## yunD, Uncharacterized metallophosphoesterase YunD in Bacillus subtilis

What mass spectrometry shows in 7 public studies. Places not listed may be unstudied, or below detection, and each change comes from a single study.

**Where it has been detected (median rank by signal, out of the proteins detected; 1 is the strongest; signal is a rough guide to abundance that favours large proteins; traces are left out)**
- spores | no. 530 of 1300 (1 study)
- pellicle biofilm | no. 1200 of 2500 (1 study)
- cultured cells | no. 990 of 1700 (3 studies, 350 to 1100)

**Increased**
- 3% ethanol (60 min) vs untreated, in stressosome deletion strain, in Bacillus subtilis PY79 cells with clean deletion of rsbRA-rsbS and all other stressosome components: 2-fold (n=3)
- transition phase vs late exponential phase, (p)ppGpp0 ymcA double mutant, in Bacillus subtilis 168 cells grown in LB: 1.6-fold (n=4)
- ymcA deletion vs wild type, late exponential phase, in Bacillus subtilis 168 cells grown in LB: 1.5-fold (n=4)

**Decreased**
- moderate high-pressure superdormant spores vs initial dormant spores, in spores of Bacillus subtilis strain PS533: quantified only in Dormant (n=4)